Title: Caenorhabditis elegans Uncharacterized protein F54C8.7 (F54C8.7)

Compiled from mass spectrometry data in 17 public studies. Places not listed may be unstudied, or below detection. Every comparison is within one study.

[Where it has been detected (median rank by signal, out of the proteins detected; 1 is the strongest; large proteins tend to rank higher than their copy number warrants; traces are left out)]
whole animal; rank 1600 of 5200 (2 studies, 1500 to 1800)
whole body; rank 2000 of 5200 (4 studies, 1700 to 2500)
L4 larva; rank 2200 of 6000 (1 study)
young adult; rank 2100 of 5200 (2 studies, 2000 to 2200)
whole organism; rank 2300 of 4500 (5 studies, 1900 to 2900)
gravid adult; rank 2200 of 3400 (1 study)

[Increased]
insoluble fraction of lysate from non-synchronized hsp-17 deletion Caenorhabditis elegans heated at 37 °C | added Sip1 vs no added chaperone | 2.7-fold (n=4)

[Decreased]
insoluble protein aggregates from Caenorhabditis elegans | day 6 vs day 0, wild type | quantified only in wt D0 (n=3)

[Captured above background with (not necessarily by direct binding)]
streptavidin pull-downs of biotinylated proteins from whole Caenorhabditis elegans animals | DAF-16::TurboID pull-down vs control line pull-down, wild-type background | 33-fold (n=3)